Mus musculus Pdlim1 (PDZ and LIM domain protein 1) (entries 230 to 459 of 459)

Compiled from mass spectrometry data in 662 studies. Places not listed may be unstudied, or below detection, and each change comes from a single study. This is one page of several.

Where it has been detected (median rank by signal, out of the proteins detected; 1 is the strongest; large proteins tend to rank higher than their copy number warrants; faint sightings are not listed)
- neural stem cells [rank 2100 of 6000 (2 studies, 1200 to 3000)]
- brown adipose tissue [rank 1900 of 4700 (7 studies, 930 to 2600)]
- metaphase II oocytes [rank 1100 of 1600 (1 study)]
- neural progenitor cells [rank 1900 of 4600 (2 studies, 1600 to 2200)]
- oocytes [rank 1500 of 2800 (4 studies, 680 to 1600)]
- marginal zone B cells [rank 2000 of 4900 (1 study)]
- splenic marginal zone B cells [rank 2000 of 4900 (1 study)]
- brain endothelial cells [rank 2000 of 4900 (4 studies, 1400 to 2500)]
- pulmonary artery smooth muscle cells [rank 1400 of 2200 (1 study)]
- B cells [rank 2300 of 6000 (3 studies, 1400 to 2500)]
- cancer-associated fibroblasts [rank 2200 of 5500 (1 study)]
- corpus callosum [rank 2100 of 5100 (2 studies, 1200 to 3000)]
- full-grown oocytes [rank 1700 of 3200 (2 studies, 920 to 2400)]
- gastric epithelial cells [rank 2000 of 4400 (1 study)]
- kidney [rank 2300 of 5900 (16 studies, middle half 2200 to 3000)]
- abscess interface (Mus musculus with Staphylococcus aureus) [rank 1400 of 2200 (1 study)]
- somites [rank 2700 of 7500 (1 study)]
- synovial fluid cells [rank 1700 of 3100 (1 study)]
- splenic red pulp macrophages [rank 2500 of 6400 (1 study)]
- anterior presomitic mesoderm [rank 2700 of 7500 (1 study)]
- pancreatic islets [rank 2500 of 5900 (5 studies, 1300 to 5000)]
- posterior presomitic mesoderm [rank 2800 of 7400 (1 study)]
- cerebral cortex [rank 2700 of 6800 (7 studies, 1900 to 4400)]
- AML cells [rank 2500 of 5600 (1 study)]
- tail tendon [rank 1600 of 2300 (1 study)]
- spermatogonia [rank 2800 of 7300 (1 study)]
- nucleus accumbens [rank 2400 of 5400 (1 study)]
- Hepa 1-6 cells [rank 2600 of 6100 (2 studies, 2600 to 2700)]
- forebrain [rank 2900 of 7600 (1 study)]
- retina [rank 2800 of 6100 (2 studies, 2100 to 3500)]
- frontal cortex [rank 2600 of 5400 (2 studies, 2300 to 3000)]
- neocortex [rank 2600 of 5100 (1 study)]
- cortico-hippocampal neurons [rank 2300 of 3800 (1 study)]
- peripheral nerve [rank 2100 of 2900 (1 study)]
- thalamus [rank 3600 of 8800 (1 study)]
- blood myeloid cells [rank 3100 of 6000 (1 study)]
- spinal cord [rank 2300 of 3500 (3 studies, 2100 to 3500)]
- cortical neurons [rank 3300 of 6900 (3 studies, 2200 to 3300)]
- striatum [rank 3300 of 6500 (5 studies, 1800 to 5300)]
- brain [rank 3100 of 6000 (24 studies, middle half 2200 to 3500)]
- cerebellum [rank 3400 of 6700 (4 studies, 2800 to 4800)]
- hippocampus [rank 3400 of 6600 (14 studies, middle half 2900 to 4000)]
- blood basophils [rank 2500 of 3700 (1 study)]
- cortical cultures (Mus musculus with Human alphaherpesvirus 1) [rank 2700 of 4100 (1 study)]
- hypothalamus [rank 3100 of 5200 (2 studies, 1900 to 4300)]
- prefrontal cortex [rank 3400 of 6200 (3 studies, 3100 to 3500)]
- embryonic cerebral cortex [rank 3400 of 6200 (2 studies, 3000 to 3900)]
- bone marrow-derived macrophages [rank 3800 of 7000 (4 studies, 2300 to 4200)]
- BV-2 cells [rank 4200 of 8100 (1 study)]
- dorsal root ganglion [rank 4600 of 8800 (2 studies, 3700 to 5400)]
- hematopoietic progenitor cells [rank 4000 of 6600 (1 study)]
- spinal cord macrophages [rank 4600 of 8400 (1 study)]
- mini-oocytes [rank 4100 of 6000 (1 study)]
- microglia [rank 5000 of 8300 (2 studies, 4600 to 5400)]
- spermatocytes [rank 4600 of 7000 (1 study)]

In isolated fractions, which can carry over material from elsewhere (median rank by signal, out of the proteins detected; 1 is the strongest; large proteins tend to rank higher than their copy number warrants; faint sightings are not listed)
- iKras PDAC cells, OOPS organic phase [rank 110 of 2600 (1 study)]
- small intestinal epithelial cells, cytosol [rank 170 of 4900 (1 study)]
- C2C12 cells, cytoplasm [rank 310 of 6900 (1 study)]
- liver, extracellular matrix [rank 200 of 2800 (1 study)]
- lung, nuclear extract [rank 330 of 7400 (1 study)]
- primary myoblasts, cytoplasm [rank 250 of 3800 (1 study)]
- embryonic fibroblasts, membranes [rank 250 of 3700 (1 study)]
- dermal microvascular endothelial cells, extracellular vesicles [rank 250 of 3300 (1 study)]
- embryonic fibroblasts, cytoplasm [rank 190 of 2000 (1 study)]
- brain endothelial cells, culture medium [rank 210 of 2000 (1 study)]
- iKras PDAC cells, RNA-bound proteins (OOPS interface) [rank 220 of 2200 (1 study)]
- E0771 LM2 cells, plasma membrane [rank 340 of 3300 (1 study)]
- brain microvessels, microvascular fragments [rank 570 of 9100 (1 study)]
- C2C12 cells, nucleus [rank 480 of 5800 (1 study)]
- heart, membranes [rank 480 of 4900 (1 study)]
- 9091 pancreatic cancer cells, culture medium [rank 370 of 2700 (1 study)]
- hepatic stellate cells, cytosol [rank 400 of 3100 (1 study)]
- stem cells, chromatin [rank 480 of 4300 (1 study)]
- hepatocytes, culture medium [rank 270 of 1400 (1 study)]
- pancreatic cancer cells, culture medium [rank 420 of 2800 (1 study)]
- small intestinal epithelial cells, membranes [rank 660 of 6400 (1 study)]
- liver, nuclear extract [rank 700 of 6500 (1 study)]
- skeletal muscle, myofibrillar fraction [rank 300 of 1100 (1 study)]
- embryonic stem cells, cytosol [rank 570 of 3300 (1 study)]
- epiblast stem cells, chromatin [rank 630 of 4000 (1 study)]
- astrocytes, culture medium [rank 600 of 3400 (1 study)]
- T-cell blasts, T-cell immunological synaptosomes [rank 600 of 3300 (1 study)]
- liver, cytoplasm [rank 970 of 6600 (1 study)]
- heart, decellularized extracellular matrix [rank 610 of 2600 (1 study)]
- mesothelial cells, cytosol [rank 820 of 4200 (1 study)]
- primary hepatocytes, culture medium [rank 690 of 2900 (1 study)]
- bone marrow, cytoplasm [rank 1100 of 7300 (1 study)]
- 8661 pancreatic cancer cells, culture medium [rank 760 of 2600 (1 study)]
- kidney, nuclear extract [rank 1300 of 7200 (1 study)]
- liver, post-nuclear supernatant [rank 960 of 3800 (1 study)]
- skeletal muscle, soluble fraction [rank 880 of 3100 (1 study)]
- cerebral cortex, cytosol [rank 2000 of 8200 (1 study)]
- embryonic stem cells, chromatin [rank 2200 of 7900 (1 study)]
- hippocampus, cytosol [rank 2300 of 7800 (1 study)]

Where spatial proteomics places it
- actin cytoskeleton [E14TG2a cells]
- cytoplasm [liver]

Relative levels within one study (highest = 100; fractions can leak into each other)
- left ventricle 100, right ventricle 76, left atrium 48, right atrium 44
- intestinal smooth muscle 100, intestinal villus 77, intestinal crypt (Paneth cell-enriched) 10
- thymus 100, lung 79, spleen 36
- skeletal muscle 100, muscle-tendon junction 82, tendon 14
- cultured microglia 100, BV-2 cells 10, microglia 6
- liver 100, kidney 38, brain 33
- heart 100, large intestine 98, skeletal muscle 51, small intestine 45, down to brain 10
- paw skin 100, sciatic nerve 37, dorsal spinal cord 34, dorsal root ganglion 9
- fractions of neural stem cells: cytosol 100, whole 47, nucleus 12

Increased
- LPS + IL-4 stimulation vs naive, in primary B cells from mouse lymph nodes, activated in culture: 1.5x (n=3)
- LPS and IL-4 (24 h) vs naive, in CD19+ B cells sorted from lymph nodes of adult C57BL/6 mice: 1.8x (n=3)
- voluntary wheel running vs sedentary, female mice at ZT4, in biceps femoris muscle of young mice: 1.7x (n=3)
- blastocyst vs full-grown oocyte, in blastocysts from C57BL/6J female x PWK/PhJ male mice, cultured in vitro from 8-cell embryos vs full-grown oocytes of C57BL/6J female mice: 2.2x (n=2)
- mTOR inhibitor (5 days) vs normal E4.5, in single pre-implantation mouse embryos: 1.9x (n=4)
- 4 weeks vs 1 week of age, in brain of C57BL/6J mice: 2.3x (n=9)
- high-fat diet vs normal chow diet, in interscapular brown adipose tissue of mice: 2.5x (n=4)
- Acly shRNA knockdown vs control, in mouse C3H10T1/2 cells: 2.3x (n=3)
- interferon gamma vs untreated, in cultured Kras-driven mouse cancer cells (PMXS vector control line): 1.5x (n=3)
- Hpb infection (day 14) vs naive, in control mice, in duodenum of adult MCPT5WT x ST2f/f littermate control mice: 1.6x (n=4)
- Yamanaka factor induction (i4F-NES) vs control, in cortex of E15.5 mouse embryos: 3.2x (n=4)
- Clpp knockout vs control, both with non-targeting siRNA, in immortalized mouse embryonic fibroblasts: 1.8x (n=3)
- Clpp knockout plus Lonp1 knockdown vs control, in immortalized mouse embryonic fibroblasts: 1.6x (n=3)
- Lsd1 knockout vs wild type, in mouse CCE embryonic stem cells: 1.4x (n=4)
- COX10 knockout vs wild type, in gastrocnemius muscle of adult male mice: 1.8x (n=3)
- Bud23 knockout (Mck-Cre) vs Cre-negative littermate control, in hearts of 26-day-old Bud23 fl/fl mice: 1.5x (n=3)
- heterozygous Chchd10 mutant knock-in vs wild type, in heart tissue of mice: 1.4x (n=4)
- Rbm20 P635L knock-in vs wild type, in NP-40 soluble fraction of left ventricles of 14-17 week old mice: 1.5x (n=6)
- high-fat diet-induced obesity vs chow-fed control, in inguinal white adipose tissue of adult male C57BL/6J mice: 1.9x (n=5)
- unilateral ureteral obstruction vs sham operation, in kidney of adult mice: quantified only in UUO (n=5)
- postnatal day 30 vs postnatal day 1, wild type, in whole lenses of postnatal day 30 C57BL/6J mice vs whole lenses of postnatal day 1 C57BL/6J mice: 2.1x (n=3)
- Slc6a6 (TauT) knockout vs wild type, in Lin-negative leukemia stem cells sorted from spleens of leukemic mice: 1.7x (n=5)
- Apc/Smad4 intestinal cancer cachexia vs wild-type littermates, males, in liver of C57BL/6N-background mice: 1.4x (n=2)
- NRF1 knockout vs control, in liver of adult C57BL/6 mice: 2.6x (n=12)
- hepatocyte Tsc1 knockout with RagA GTP vs wild type, in livers of adult female mice after 24 h fasting: 1.4x (n=4)
- tirapazamine-resistant subline (kept in 5 µM tirapazamine) vs parental line, in mouse MH22a hepatoma cells: 1.4x (n=3)
- 8F mini-oocytes (day 21) vs in vivo fully grown oocytes, in oocyte-like cells (mini-oocytes) induced in culture from mouse embryonic stem cells vs fully grown oocytes collected from ovaries of mice: 1.9x (n=3)
- valinomycin vs vehicle, in mouse NIH-3T3 fibroblasts: 2.2x (n=3)
- postnatal day 5 vs day 2, in oocytes isolated from mouse ovaries: 55x (n=6)
- voluntary wheel running vs sedentary, female mice at ZT16, in quadriceps muscle of young mice: 1.7x (n=3)
- chronic hypoxia vs standard chow diet (normoxia), in right ventricle of adult mice: 1.8x (n=4)
- smooth muscle-specific LRP1 knockout vs wild type, in superior mesenteric artery of 14-week-old mice: 2x (n=4)
- corneal abrasion (18 h) vs basal, in Pax6+/+ mice, in tears of adult female mice: 1.6x (n=5)

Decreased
- Myc knockout vs control, in splenic follicular B cells from mice, sorted and activated in culture with anti-IgM and IL-4 for 24 h: 1.7x (n=3)
- angiotensin II infusion vs saline, in aorta segments of adult male Apoe-/- mice: 2x (n=48)
- angiotensin II infusion vs saline, in aorta segments of adult male Ldlr-/- mice: 1.8x (n=48)
- high-fat diet vs regular chow diet, 6 months, in aorta of Ldlr-deficient mice: 1.8x (n=4)
- Zbed6 knockout vs wild type, in C2C12 mouse myoblast cells: 1.9x
- Igf2 GGCT motif deletion vs wild type, in C2C12 mouse myoblast cell lysates: 1.6x
- AICAR (0.5 mM, 6 h) vs untreated, in conditioned serum-free medium of differentiated C2C12 myotubes: 1.7x (n=5)
- CD3/CD28 activation for 24 h vs non-stimulated, empty vector, in primary CD4+ T cells from mice transduced with an empty vector: 2.2x (n=4)
- CD3/CD28 activation for 48 h vs non-stimulated, empty vector, in primary CD4+ T cells from mice transduced with an empty vector: 3.2x (n=4)
- CD3/CD28 stimulation for 48 h vs not stimulated, Foxk1 knockout, in CD8+ T cells from wild-type mice: 2.7x (n=4)
- Citrobacter rodentium infection (14 days) vs uninfected, in epithelial Dhps-deleted mice, in isolated colonic epithelial cells of mice: 2.2x (n=3)
- wild-type C. rodentium-attached cells (6 dpi) vs uninfected, in EpCAM+ colonic epithelial cells sorted from distal colon of C57BL/6 mice: 2.4x (n=3)
- CRM12 C. rodentium-attached cells (6 dpi) vs uninfected, in EpCAM+ colonic epithelial cells sorted from distal colon of C57BL/6 mice: 2.3x (n=3)
- oxaliplatin (50 uM, 48 h) vs vehicle, in cultured dorsal root ganglion explants of adult wild-type mice: 1.5x (n=4)
- CYLD-deficient vs wild-type, day 3 of reprogramming, in mouse embryonic fibroblasts and early iPSC colonies during reprogramming with Yamanaka factors: 1.6x (n=3)
- CYLD-deficient vs wild-type, day 4 of reprogramming, in mouse embryonic fibroblasts and early iPSC colonies during reprogramming with Yamanaka factors: 2.3x (n=3)
- 72 h of epiblast-like cell induction vs untreated, in mouse embryonic stem cells (E14TG2a) differentiated towards epiblast-like cells: 1.6x (n=4)
- wild-type LSD1 rescue vs Lsd1 knockout, in mouse CCE embryonic stem cells: 1.5x (n=4)
- catalytic-mutant LSD1 (A540E/K662A) rescue vs Lsd1 knockout, in mouse CCE embryonic stem cells: 1.4x (n=4)
- epiblast-like cells (48 h differentiation) vs naive embryonic stem cells, both wild type, in epiblast-like cells differentiated for 48 h from mouse J1 embryonic stem cells vs naive mouse J1 embryonic stem cells cultured in 2i/LIF: 1.5x (n=3)
- 96 h vs 0 h, in mouse embryonic stem cell-derived gastruloids: 1.7x (n=3)
- 120 h vs 0 h, in mouse embryonic stem cell-derived gastruloids: 2.6x (n=3)
- 72 h vs 0 h, in mouse embryonic stem cell-derived gastruloids: 1.7x (n=3)
- Kras G12D induction (doxycycline 24 h) vs uninduced, in RNA-crosslinked protein interface fraction (OOPS) of mouse iKras pancreatic ductal adenocarcinoma cells: 1.6x (n=6)
- K6W-Ub transgenic vs wild type, at postnatal day 1, in whole lenses of postnatal day 1 C57BL/6J mice: 1.4x (n=3)
- DEN-induced tumor vs saline-treated liver, in mitochondria isolated from liver of adult C3H/HeJ mice: 1.9x (n=8)
- DEN-induced tumor vs nontumor tissue of DEN-treated mice, in mitochondria isolated from liver of adult C3H/HeJ mice: 2.1x (n=9)
- MYC-driven hepatocellular carcinoma (MYC on) vs normal liver (MYC off), in liver of LAP-tTA/tetO-MYC mice: 6.4x (n=9)
- Neisseria OMVs (50 µg/mL, 24 h) vs PBS, in mouse macrophages in culture: 8.6x (n=3)
- 4F mini-oocytes (day 21) vs in vivo fully grown oocytes, in oocyte-like cells (mini-oocytes) induced in culture from mouse embryonic stem cells vs fully grown oocytes collected from ovaries of mice: 3.2x (n=3)
- 24 h activation with anti-CD3/CD28 vs resting, young mice, in naive CD4+ T cells purified from spleens of mice: 1.9x (n=3)
- E15.5 vs E14, in neocortex lysate of CD-1 mice: 1.8x (n=3)
- 24 h 2D culture of primary hepatocytes vs whole liver, in primary hepatocytes isolated from liver of adult male C57BL/6NTac mice and 2D-cultured vs liver of adult male C57BL/6NTac mice: 4.1x (n=8)
- old vs young, in back skin of mice: 1.4x (n=4)
- activated (CD11a-positive) vs control (CD11a-negative) CD4+ T cells, in wild-type mice, in flow-sorted splenic CD4+ T cells from Plasmodium chabaudi-infected mice at day 6 of infection: 3.5x (n=3)
- activated (CD11a-positive) vs control (CD11a-negative) CD4+ T cells, in P2rx7 knockout mice, in flow-sorted splenic CD4+ T cells from Plasmodium chabaudi-infected mice at day 6 of infection: 3.1x (n=3)
- hypoxia vs normoxia, wild type, in murine T cells: 1.7x (n=4)

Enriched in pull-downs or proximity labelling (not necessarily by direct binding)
- anti-GR pull-down vs IgG pull-down, in wild-type cells, in anti-GR ChIP pull-downs from mouse embryonic fibroblasts: quantified only in wild-type GR (n=3)
- EGFP-Fis1 pull-down vs EGFP-OMP25 pull-down, in anti-GFP pull-downs from mouse fibroblasts expressing EGFP-tagged bait: 2.7x (n=3)
- BirA*-LPP proximity labelling vs BirA* alone, in streptavidin pull-downs of biotinylated proteins from mouse im-PSC-C2 pancreatic fibroblasts: 4.2x (n=3)
- BirA*-PDLIM5 proximity labelling vs BirA* control, in streptavidin pull-downs of biotinylated proteins from mouse im-PSC-C2 pancreatic fibroblasts: 11x (n=3)
- BirA*-palladin proximity labelling vs BirA* control, in streptavidin pull-downs of biotinylated proteins from mouse im-PSC-C2 pancreatic fibroblasts: 150x (n=3)
- BirA*-ponsin proximity labelling vs BirA* alone, in streptavidin pull-downs of biotinylated proteins from mouse im-PSC-C2 pancreatic fibroblasts: 4.6x (n=3); this study has 2 more such comparisons
- Hic-5-BirA* pull-down vs BirA* empty vector pull-down, in streptavidin pull-downs of nuclear fractions from mouse squamous cell carcinoma cells expressing FAK: 28x (n=3)

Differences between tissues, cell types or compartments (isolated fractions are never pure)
- dorsal spinal cord vs dorsal root ganglia, in Mus musculus: 3.8x higher (n=6)
- BFP-positive vs reporter-negative cells, in FACS-sorted cells from mouse embryonic stem cell-derived gastruloids: 4x higher (n=3)
- heart vs skeletal muscle, in Mus musculus: 2.8x lower (n=4)
- crypt region (Paneth cell-enriched) vs villi, in laser-capture microdissected regions of mouse small intestine: 7.6x lower (n=3)
- crypt region (Paneth cell-enriched) vs smooth muscle, in laser-capture microdissected regions of mouse small intestine: 9.8x lower (n=3)
- kidney vs liver, ZT4, in Mus musculus nuclear extract: 1.9x lower (n=3)
- kidney vs liver, ZT7, in Mus musculus nuclear extract: 3.4x lower (n=3)
- kidney vs liver, ZT10, in Mus musculus nuclear extract: 4.6x lower (n=3)
- left atrium vs left ventricle, in heart tissue of mice: 2x lower (n=3)
- liver vs brain, in Mus musculus: 3x higher (n=2)
- lung vs kidney, in Mus musculus: quantified only in lung (n=3)
- lung vs liver, ZT7, in Mus musculus nuclear extract: 2x higher (n=3)
- nucleus vs whole cell input, in mouse neural stem cells: 3.8x lower (n=4)
- nucleus vs cytosol, in mouse neural stem cells: 7.7x lower (n=4)
- pDC vs cDC1, in Mus musculus: 3.3x higher (n=4)
- pDC vs cDC2, in Mus musculus: 4.4x higher (n=4)
- right atrium vs right ventricle, in heart tissue of mice: 1.7x lower (n=3)
- epithelial cell-enriched fraction vs whole jejunum tissue, in Mus musculus: 1.6x lower (n=9)
- TIS vs parental cell lysate, in Mus musculus T-cell blasts: 2.1x higher (n=3)
- exosomes vs parental cell lysate, in Mus musculus T-cell blasts: 16x lower (n=3)
- exosomes vs parental cell lysate, in Mus musculus T-cell blasts: 21x lower (n=3)
- tendon vs central muscle, in soleus muscle of mice, dissected into parts: 6.9x lower (n=4)
- tendon vs muscle-tendon junction, in soleus muscle of mice, dissected into parts: 6.2x lower (n=4)
- thymus vs spleen, in Mus musculus: 2.4x higher (n=3)

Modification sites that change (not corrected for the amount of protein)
- S130 phosphorylation (O70400): etoposide (0.5 µM, 4 h) vs untreated, in mouse embryonic stem cells grown in SILAC medium: 5.6x lower (n=2)
- S130 phosphorylation (O70400): compound 258 (2 h) vs vehicle (2 h), in muscle bundles of mice: 2.5x lower (n=5)
- S130 phosphorylation (O70400): day 3 vs day 1 after plating, wild-type Erk1, in mouse NIH3T3 cell clones stably expressing human Erk1: 4x lower (n=3)
- S130 phosphorylation (O70400): day 3 vs day 1 after plating, Erk1 R84H, in mouse NIH3T3 cell clones stably expressing human Erk1: 16x lower (n=3)
- S130 phosphorylation (O70400): day 3 vs day 1 after plating, Erk1 R84S, in mouse NIH3T3 cell clones stably expressing human Erk1: 5.3x lower (n=3)
- S130 phosphorylation (O70400): Fgfr2 lacking exon 18 overexpression vs GFP, in mouse NMuMG mammary epithelial cells stably expressing the indicated construct: 3.1x lower (n=4)
- S130 phosphorylation (O70400): Fgfr2 lacking exon 18 vs full-length Fgfr2, in mouse NMuMG mammary epithelial cells stably expressing the indicated construct: 2.2x lower (n=4)
- S144 phosphorylation (O70400): insulin stimulation vs no insulin, both untreated, in 3T3-L1 adipocytes differentiated in culture from fibroblasts: 3.9x higher (n=4)
- S144 phosphorylation (O70400): 72 h of epiblast-like cell induction vs untreated, in mouse embryonic stem cells (E14TG2a) differentiated towards epiblast-like cells: 2.1x lower (n=4)
- S144 phosphorylation (O70400): etoposide (0.5 µM, 4 h) vs untreated, in mouse embryonic stem cells grown in SILAC medium: 2.2x lower (n=2)
- S144 phosphorylation (O70400): 4OHT induction of cRAF-ErT2 (2 h) vs non-induced, both with DMSO, in Erk1-knockout, Erk2-null mouse embryonic stem cells expressing analogue-sensitive Erk2 Q103A and inducible cRAF-ErT2: 1.9x higher (n=3)
- S144 phosphorylation (O70400): 1-NM-PP1 vs DMSO pretreatment, both with 4OHT induction, in Erk1-knockout, Erk2-null mouse embryonic stem cells expressing analogue-sensitive Erk2 Q103A and inducible cRAF-ErT2: 1.8x lower (n=3)
- S144 phosphorylation (O70400): pilocarpine-induced status epilepticus vs mock treatment, both 4 h after, diazepam given to both, in hippocampus of adult male C57BL/6N mice: 1.4x higher (n=4)
- S144 phosphorylation (O70400): p38a deletion (4-hydroxytamoxifen) vs ethanol vehicle, in mouse mammary tumour cells with a conditional p38a (Mapk14) allele, SILAC-labelled cultures, phosphopeptide-enriched: 2x higher (n=7)
- S166 phosphorylation (O70400): human ULK1 re-expression vs vector control, both starved in HBSS, in ULK1/ULK2 double knockout mouse embryonic fibroblasts: 1.9x higher (n=5)
- S185 phosphorylation (O70400): HBSS starvation (1 h) vs fed DMEM, in ULK1-re-expressing cells, in ULK1/ULK2 double knockout mouse embryonic fibroblasts: 1.6x higher (n=5)
- S185 phosphorylation (O70400): human ULK1 re-expression vs vector control, both starved in HBSS, in ULK1/ULK2 double knockout mouse embryonic fibroblasts: 5.6x higher (n=5)
- S90 phosphorylation (O70400): compound 258 (30 min) vs vehicle (30 min), in muscle bundles of mice: 1.9x lower (n=5)
- S90 phosphorylation (O70400): day 3 vs day 1 after plating, Erk1 R84H, in mouse NIH3T3 cell clones stably expressing human Erk1: 2.9x lower (n=3)
- S90 phosphorylation (O70400): BVD-523 vs no inhibitor, Erk1 R84S, day 3, in mouse NIH3T3 cell clones stably expressing human Erk1: 2.3x lower (n=3)
- T135 phosphorylation (O70400): antimycin A vs untreated, both insulin-stimulated, in mouse 3T3-L1 adipocytes differentiated in culture: 3.9x higher (n=4)
- Y142 phosphotyrosine (O70400): Fgfr2 lacking exon 18 vs full-length Fgfr2, in mouse NMuMG mammary epithelial cells stably expressing the indicated construct: quantified only in Fgfr2-FL (n=3)
- Y149 phosphotyrosine (O70400): Fgfr2 lacking exon 18 vs full-length Fgfr2, in mouse NMuMG mammary epithelial cells stably expressing the indicated construct: quantified only in Fgfr2-FL (n=3)
- Y319 phosphotyrosine (O70400): Fgfr2 lacking exon 18 vs full-length Fgfr2, in mouse NMuMG mammary epithelial cells stably expressing the indicated construct: 5.2x lower (n=3)